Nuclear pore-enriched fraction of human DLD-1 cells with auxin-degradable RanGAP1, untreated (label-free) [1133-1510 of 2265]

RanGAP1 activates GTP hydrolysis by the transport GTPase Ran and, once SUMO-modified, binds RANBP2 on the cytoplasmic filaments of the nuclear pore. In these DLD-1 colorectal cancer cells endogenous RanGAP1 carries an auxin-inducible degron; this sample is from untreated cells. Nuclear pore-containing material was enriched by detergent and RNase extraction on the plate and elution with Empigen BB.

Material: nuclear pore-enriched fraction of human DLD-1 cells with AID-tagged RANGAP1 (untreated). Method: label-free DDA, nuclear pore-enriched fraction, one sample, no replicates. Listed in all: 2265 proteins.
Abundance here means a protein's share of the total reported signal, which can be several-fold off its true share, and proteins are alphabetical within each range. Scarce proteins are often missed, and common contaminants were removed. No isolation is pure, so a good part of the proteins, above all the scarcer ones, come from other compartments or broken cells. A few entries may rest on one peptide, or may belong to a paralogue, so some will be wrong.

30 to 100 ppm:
gene name	accession	usual location
ACTN1	P12814	cytoplasm and cytoskeleton
ALKBH5	Q6P6C2	nucleus
AP3M1	Q9Y2T2	Golgi and cytoplasmic vesicle membrane
APOBEC3C	Q9NRW3	nucleus and cytoplasm
ATP5F1B	P06576	mitochondrion
BRCC3	P46736	nucleus and cytoplasm
BUD13	Q9BRD0	nucleus
CALR	P27797	endoplasmic reticulum and cytoplasm
CAVIN1	Q6NZI2	membrane and caveola
CCT3	P49368	cytoplasm
CCT8	P50990	cytoplasm and cytoskeleton
CDCA8	Q53HL2	nucleus and nucleolus
CDK9	P50750	nucleus and cytoplasm
CEP131	Q9UPN4	cytoplasm and cytoskeleton
CRNKL1	Q9BZJ0	nucleus
DHX16	O60231	nucleus and nucleoplasm
DHX8	Q14562	nucleus
DNM1L	O00429	cytoplasm and cytosol
DTX3L	Q8TDB6	cytoplasm and nucleus
EIF4B	P23588	
EMC7	Q9NPA0	endoplasmic reticulum
EMSY	Q7Z589	nucleus
FAM91A1	Q658Y4	Golgi and cytoplasmic vesicle
FARP1	Q9Y4F1	cell membrane and synapse
FASN	P49327	cytoplasm and melanosome
FTSJ3	Q8IY81	nucleus and nucleolus
GATA6	Q92908	nucleus
GTF2H1	P32780	nucleus
HDLBP	Q00341	cytoplasm and nucleus
INTS3	Q68E01	nucleus and cytoplasm
JMJD1C	Q15652	nucleus
KANSL2	Q9H9L4	nucleus and mitochondrion
LBR	Q14739	nucleus and endoplasmic reticulum
MARK3	P27448	cell membrane and cell projection
MBD3	O95983	nucleus and chromosome
MPP7	Q5T2T1	membrane and lateral cell membrane
MSL1	Q68DK7	nucleus and nucleoplasm
NCKAP1	Q9Y2A7	cell membrane and cell projection
NFIX	Q14938	nucleus
NOSIP	Q9Y314	cytoplasm and nucleus
NUDT21	O43809	nucleus and cytoplasm
PAXIP1	Q6ZW49	nucleus and chromosome
PDAP1	Q13442	
PNO1	Q9NRX1	nucleus and nucleolus
RPA2	P15927	nucleus and pml body
RPL30	P62888	cytoplasm
RPL7A	P62424	cytoplasm
RPS11	P62280	cytoplasm and nucleus
RPS27A	P62979	cytoplasm and nucleus
RPS28	P62857	cytoplasm and cytosol
SF3A2	Q15428	nucleus
SIPA1L3	O60292	apical cell membrane
SLC3A2	P08195	apical cell membrane and cell membrane
SLU7	O95391	nucleus and cytoplasm
SNRPB2	P08579	nucleus
TAF9B	Q9HBM6	nucleus
TMEM201	Q5SNT2	nucleus and cytoplasm
TOR1AIP1	Q5JTV8	nucleus
TUBB4B	P68371	cytoplasm and cytoskeleton
UBN1	Q9NPG3	nucleus and nucleoplasm
WDR24	Q96S15	lysosome

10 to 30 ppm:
gene name	accession	usual location
ABCC1	P33527	cell membrane and basolateral cell membrane
ABCD3	P28288	peroxisome
ABCF2	Q9UG63	
ABRAXAS1	Q6UWZ7	nucleus
ACTR1A	P61163	cytoplasm and cytoskeleton
ACTR6	Q9GZN1	cytoplasm and cytoskeleton
AGO2	Q9UKV8	cytoplasm and p-body
ANAPC4	Q9UJX5	nucleus
ANK3	Q12955	cytoplasm and cytoskeleton
ANKRD11	Q6UB99	nucleus
APP	P05067	cell membrane and membrane
ARHGAP5	Q13017	cytoplasm and cell membrane
ARHGEF7	Q14155	cell junction and focal adhesion
ARPC3	O15145	cytoplasm and cytoskeleton
ARPC4	P59998	cytoplasm and cytoskeleton
ATP1A1	P05023	cell membrane and basolateral cell membrane
ATP2A2	P16615	endoplasmic reticulum and sarcoplasmic reticulum membrane
ATP6V1A	P38606	cytoplasm and cytosol
ATP8B1	O43520	cell membrane and apical cell membrane
AVEN	Q9NQS1	endomembrane system
BABAM1	Q9NWV8	cytoplasm and nucleus
BABAM2	Q9NXR7	cytoplasm and nucleus
BACC1	Q8IXM2	nucleus
BANF1	O75531	nucleus and chromosome
BAP1	Q92560	cytoplasm and nucleus
BARD1	Q99728	nucleus
BBX	Q8WY36	nucleus
BCCIP	Q9P287	nucleus and cytoplasm
BCL7A	Q4VC05	
BCL7B	Q9BQE9	
BCOR	Q6W2J9	nucleus
BRCA1	P38398	nucleus and chromosome
BRD1	O95696	nucleus and chromosome
BSG	P35613	melanosome and cell membrane
BTAF1	O14981	nucleus
C1orf226	A1L170	
C2orf49	Q9BVC5	nucleus
CAAP1	Q9H8G2	
CACTIN	Q8WUQ7	nucleus and cytoplasm
CAMSAP1	Q5T5Y3	cytoplasm and cytoskeleton
CANX	P27824	endoplasmic reticulum and mitochondrion
CARMIL1	Q5VZK9	cytoplasm and cytoskeleton
CASK	O14936	nucleus and cytoplasm
CDC37	Q16543	cytoplasm
CDC42	P60953	cell membrane and cytoplasm
CDC42BPG	Q6DT37	cytoplasm
CDCA5	Q96FF9	nucleus and chromosome
CDCP1	Q9H5V8	cell membrane and secreted
CDKN2AIP	Q9NXV6	nucleus and nucleoplasm
CENPT	Q96BT3	nucleus and chromosome
CENPV	Q7Z7K6	chromosome and centromere
CEP192	Q8TEP8	cytoplasm and cytoskeleton
CHCHD3	Q9NX63	mitochondrion and cytoplasm
CHD9	Q3L8U1	cytoplasm and nucleus
CIZ1	Q9ULV3	nucleus
CKAP2	Q8WWK9	cytoplasm and cytoskeleton
CLASRP	Q8N2M8	nucleus
CLEC3B	P05452	secreted
CLTA	P09496	cytoplasmic vesicle membrane and membrane
CLU	P10909	secreted and cytoplasm
COBL	O75128	cell membrane and cytoplasm
COPA	P53621	cytoplasm and Golgi
CPVL	Q9H3G5	
CREB1	P16220	nucleus
CRIPT	Q9P021	cytoplasm and synapse
CS	O75390	mitochondrion
CTSD	P07339	lysosome and melanosome
CUL1	Q13616	
CUL3	Q13618	nucleus and Golgi
CWC27	Q6UX04	nucleus
CXADR	P78310	cell membrane and basolateral cell membrane
CYCS	P99999	mitochondrion
DARS2	Q6PI48	mitochondrion
DCAF7	P61962	cytoplasm and nucleus
DDX10	Q13206	cytoplasm and nucleus
DDX39A	O00148	nucleus and cytoplasm
DDX54	Q8TDD1	nucleus and nucleolus
DHX33	Q9H6R0	nucleus and nucleolus
DHX36	Q9H2U1	nucleus and cytoplasm
DHX38	Q92620	nucleus
DIS3	Q9Y2L1	cytoplasm and nucleus
DLD	P09622	mitochondrion and nucleus
DLST	P36957	mitochondrion and nucleus
DNAJB6	O75190	cytoplasm and perinuclear region
DNAJC9	Q8WXX5	nucleus and cytoplasm
DNTTIP1	Q9H147	nucleus
DOCK7	Q96N67	cell projection and axon
DOCK8	Q8NF50	cytoplasm and cell membrane
DYNC1I2	Q13409	cytoplasm and cytoskeleton
EIF3D	O15371	cytoplasm
EIF3I	Q13347	cytoplasm
EIF4A1	P60842	cytoplasm and perinuclear region
EIF6	P56537	cytoplasm and nucleus
ELOB	Q15370	nucleus
ELOF1	P60002	nucleus and chromosome
EMD	P50402	nucleus
ENO1	P06733	cytoplasm and cell membrane
EPB41L1	Q9H4G0	cytoplasm and cytoskeleton
ETF1	P62495	cytoplasm
EXOSC6	Q5RKV6	cytoplasm and nucleus
F11R	Q9Y624	cell junction and tight junction
FAM76B	Q5HYJ3	nucleus
FMNL2	Q96PY5	cytoplasm
FNDC3B	Q53EP0	membrane
FOSL2	P15408	nucleus
GANAB	Q14697	endoplasmic reticulum and Golgi
GATD1	Q8NB37	secreted and early endosome
GIPC1	O14908	cytoplasm and membrane
GLE1	Q53GS7	nucleus and cytoplasm
GLIPR2	Q9H4G4	Golgi
GNB1	P62873	
GNB2	P62879	cytoplasm and perinuclear region
GTF2E1	P29083	nucleus
GTF2E2	P29084	nucleus
GTF2H3	Q13889	nucleus
GTF3C6	Q969F1	nucleus
H1-4	P10412	nucleus and chromosome
H4C1	P62805	nucleus and chromosome
HACD3	Q9P035	endoplasmic reticulum
HACL1	Q9UJ83	peroxisome
HBS1L	Q9Y450	cytoplasm
HDGFL2	Q7Z4V5	nucleus and cytoplasm
HDGFL3	Q9Y3E1	nucleus
HMGN1	P05114	nucleus and cytoplasm
HMGN3	Q15651	nucleus
HNRNPF	P52597	nucleus and nucleoplasm
HPF1	Q9NWY4	chromosome and nucleus
HS2ST1	Q7LGA3	Golgi
HYOU1	Q9Y4L1	endoplasmic reticulum
INCENP	Q9NQS7	nucleus and chromosome
ING3	Q9NXR8	nucleus
ING5	Q8WYH8	nucleus and chromosome
INO80	Q9ULG1	cytoplasm and nucleus
IRS1	P35568	cytoplasm and nucleus
ITGAV	P06756	cell membrane and cell junction
ITPR2	Q14571	endoplasmic reticulum and cytoplasmic vesicle
JADE3	Q92613	
KANSL3	Q9P2N6	nucleus and mitochondrion
KAT5	Q92993	nucleus and chromosome
KCTD18	Q6PI47	
KHSRP	Q92945	nucleus and cytoplasm
KIF20B	Q96Q89	nucleus and cytoplasm
KLF5	Q13887	nucleus
KLHL7	Q8IXQ5	nucleus and cytoplasm
KMT2A	Q03164	nucleus
KMT2C	Q8NEZ4	nucleus
KPNA2	P52292	cytoplasm and nucleus
LAMC2	Q13753	secreted and extracellular space
LARS1	Q9P2J5	cytoplasm
LAS1L	Q9Y4W2	nucleus and nucleolus
LDHB	P07195	cytoplasm and mitochondrion
LLGL2	Q6P1M3	cytoplasm
LRIF1	Q5T3J3	chromosome and nucleus
LRRFIP1	Q32MZ4	nucleus and cytoplasm
LSM14A	Q8ND56	cytoplasm and p-body
LZTS2	Q9BRK4	cytoplasm and cytoskeleton
MAL2	Q969L2	cell membrane and apical cell membrane
MAP4K3	Q8IVH8	
MAPRE1	Q15691	cytoplasm and cytoskeleton
MAZ	P56270	nucleus
MED24	O75448	nucleus
MED26	O95402	nucleus
MED29	Q9NX70	nucleus
MED8	Q96G25	nucleus
MGA	Q8IWI9	nucleus
MICALL2	Q8IY33	cell membrane and cell junction
MINK1	Q8N4C8	cytoplasm and postsynaptic density
MISP3	Q96FF7	
MMTAG2	Q9BU76	
MOV10	Q9HCE1	cytoplasm and p-body
MRPL1	Q9BYD6	mitochondrion
MSH3	P20585	
MTPAP	Q9NVV4	cytoplasm and mitochondrion
MYO5A	Q9Y4I1	
MYO5C	Q9NQX4	
NAP1L1	P55209	nucleus and melanosome
NCAPD2	Q15021	nucleus and cytoplasm
NCOA6	Q14686	nucleus
NDUFS1	P28331	mitochondrion
NDUFV1	P49821	mitochondrion
NEDD8	Q15843	nucleus
NFX1	Q12986	nucleus
NFYC	Q13952	nucleus
NHERF2	Q15599	endomembrane system and nucleus
NKAP	Q8N5F7	nucleus
NKTR	P30414	cell membrane
NOP14	P78316	nucleus and nucleolus
NSMCE3	Q96MG7	cytoplasm and nucleus
NUMB	P49757	cell membrane and endosome membrane
NXT1	Q9UKK6	nucleus and cytoplasm
OLA1	Q9NTK5	cytoplasm and nucleus
OTUD4	Q01804	cytoplasm and nucleus
PABPC1	P11940	cytoplasm and stress granule
PAICS	P22234	
PALS1	Q8N3R9	Golgi and cell membrane
PATZ1	Q9HBE1	nucleus
PCLAF	Q15004	nucleus and cytoplasm
PDIA3	P30101	endoplasmic reticulum and melanosome
PDIA5	Q14554	endoplasmic reticulum
PFN1	P07737	cytoplasm and cytoskeleton
PGAM5	Q96HS1	mitochondrion
PHC1	P78364	nucleus
PHF10	Q8WUB8	nucleus
PHRF1	Q9P1Y6	
PIK3C2A	O00443	cell membrane and cytoplasmic vesicle
PLBD1	Q6P4A8	lysosome
PLCD3	Q8N3E9	membrane and cytoplasm
POC1A	Q8NBT0	cytoplasm and cytoskeleton
POLE3	Q9NRF9	nucleus
POLR1E	Q9GZS1	nucleus and nucleolus
POLR1H	Q9P1U0	nucleus and nucleolus
PPAN	Q9NQ55	nucleus and nucleolus
PPFIA1	Q13136	cytoplasm and cell cortex
PPIE	Q9UNP9	nucleus
PPP1CC	P36873	cytoplasm and nucleus
PRC1	O43663	nucleus and cytoplasm
PRKRIP1	Q9H875	nucleus and nucleolus
PSMB6	P28072	cytoplasm and nucleus
PSMD7	P51665	
PTDSS1	P48651	endoplasmic reticulum
PTPN6	P29350	cytoplasm and nucleus
PTPRK	Q15262	cell junction and adherens junction
RAD18	Q9NS91	nucleus and cytoplasm
RALGAPB	Q86X10	
RBM10	P98175	nucleus
RBM19	Q9Y4C8	nucleus and nucleolus
RBM6	P78332	nucleus
RCBTB1	Q8NDN9	nucleus
RCOR3	Q9P2K3	nucleus
RGPD5	Q99666	cytoplasm
RIOX2	Q8IUF8	nucleus and nucleolus
RNGTT	O60942	nucleus
ROCK2	O75116	cytoplasm and cell membrane
RPL17	P18621	cytoplasm
RPL29	P47914	cytoplasm
RPL7	P18124	cytoplasm
RPL9	P32969	cytoplasm
RPS13	P62277	cytoplasm and nucleus
RPS16	P62249	cytoplasm and nucleus
RPS21	P63220	cytoplasm and cytosol
RPS24	P62847	cytoplasm and nucleus
RRP12	Q5JTH9	nucleus and nucleolus
RSRC1	Q96IZ7	nucleus and cytoplasm
RTF2	Q9BY42	chromosome
S100A10	P60903	
SAMM50	Q9Y512	mitochondrion and cytoplasm
SAP130	Q9H0E3	nucleus
SARNP	P82979	nucleus
SCAF11	Q99590	nucleus
SCAF4	O95104	nucleus
SCEL	O95171	cytoplasm and membrane
SCRIB	Q14160	cell membrane and cell junction
SEC23B	Q15437	cytoplasmic vesicle and copii-coated vesicle membrane
SEC61B	P60468	endoplasmic reticulum
SEMA3B	Q13214	secreted and endoplasmic reticulum
SGF29	Q96ES7	nucleus
SHCBP1	Q8NEM2	midbody and cytoplasm
SHROOM2	Q13796	apical cell membrane and cell junction
SLC16A1	P53985	cell membrane and basolateral cell membrane
SLC25A5	P05141	mitochondrion and membrane
SMN1	Q16637	nucleus and gem
SNRPF	P62306	cytoplasm and cytosol
SP1	P08047	nucleus and cytoplasm
SPAG5	Q96R06	cytoplasm and cytoskeleton
SPTBN2	O15020	cytoplasm and cytoskeleton
SRGAP1	Q7Z6B7	
SRP9	P49458	cytoplasm
SS18	Q15532	nucleus
SSB	P05455	nucleus
STAU1	O95793	cytoplasm and rough endoplasmic reticulum
STEEP1	Q9H5V9	cytoplasm and endoplasmic reticulum
STT3A	P46977	endoplasmic reticulum
SUN2	Q9UH99	nucleus and endosome membrane
SUPT20H	Q8NEM7	nucleus
SUPT4H1	P63272	nucleus
SUPV3L1	Q8IYB8	nucleus and mitochondrion
TAF3	Q5VWG9	nucleus
TAF8	Q7Z7C8	nucleus and cytoplasm
TARDBP	Q13148	nucleus and cytoplasm
TBC1D10B	Q4KMP7	cytoplasm and cell membrane
TDRD3	Q9H7E2	cytoplasm and nucleus
TGFB2	P61812	secreted and extracellular space
THAP11	Q96EK4	nucleus and cytoplasm
TIMP3	P35625	secreted and extracellular space
TMEM237	Q96Q45	membrane and cell projection
TNS4	Q8IZW8	cell junction and focal adhesion
TPP2	P29144	cytoplasm and nucleus
TRAM1	Q15629	endoplasmic reticulum
TSR1	Q2NL82	nucleus and nucleolus
TUBB2A	Q13885	cytoplasm and cytoskeleton
TWF2	Q6IBS0	cytoplasm and cytoskeleton
TXNIP	Q9H3M7	cytoplasm and nucleus
UBAP2	Q5T6F2	nucleus and chromosome
UCHL5	Q9Y5K5	cytoplasm and nucleus
UPF1	Q92900	cytoplasm and p-body
UPF3B	Q9BZI7	nucleus and cytoplasm
UTP6	Q9NYH9	nucleus and nucleolus
WAPL	Q7Z5K2	nucleus and chromosome
WDHD1	O75717	nucleus and nucleoplasm
WDR12	Q9GZL7	nucleus and nucleolus
WDR46	O15213	nucleus and nucleolus
WDR48	Q8TAF3	nucleus and cytoplasm
WDR55	Q9H6Y2	nucleus and nucleolus
WDR59	Q6PJI9	lysosome
WIPF2	Q8TF74	cytoplasm and cytoskeleton
YBX3	P16989	cytoplasm and nucleus
YEATS4	O95619	nucleus
YTHDC1	Q96MU7	nucleus
YTHDF1	Q9BYJ9	cytoplasm and p-body
YWHAZ	P63104	cytoplasm and melanosome
ZBTB7A	O95365	nucleus
ZDHHC5	Q9C0B5	cell membrane and synapse
ZHX2	Q9Y6X8	nucleus
ZMYND11	Q15326	nucleus and chromosome
ZNF143	P52747	nucleus
ZNF451	Q9Y4E5	nucleus and pml body
ZNF516	Q92618	nucleus